Probable two-component response regulator (PA5364), Pseudomonas aeruginosa [Q9HTJ6]

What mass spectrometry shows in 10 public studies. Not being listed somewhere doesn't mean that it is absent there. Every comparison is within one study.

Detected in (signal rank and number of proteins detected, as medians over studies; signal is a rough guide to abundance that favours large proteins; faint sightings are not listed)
cultured cells (Pseudomonas aeruginosa with Pseudomonas phage WCHPA-P1) [#650 of 3400 (1 study)]
cultured cells [#1200 of 3100 (8 studies, middle half 1100 to 1500)]
cultured cells (Pseudomonas aeruginosa with Pseudomonas phage phiKZ) [#1600 of 3300 (1 study)]
intracellular in epithelial cells (Pseudomonas aeruginosa with Homo sapiens) [#2500 of 4200 (1 study)]

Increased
Pseudomonas aeruginosa cultured in LB medium to early stationary phase | oxaborole-resistant mutant 11 vs wild type | 1.7x (n=4)

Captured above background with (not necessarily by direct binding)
probe-labelled, biotin-enriched proteins from Pseudomonas aeruginosa PAO1 cells | heme probe IW39 vs DMSO, cells grown in minimal medium | 2.4x (n=4)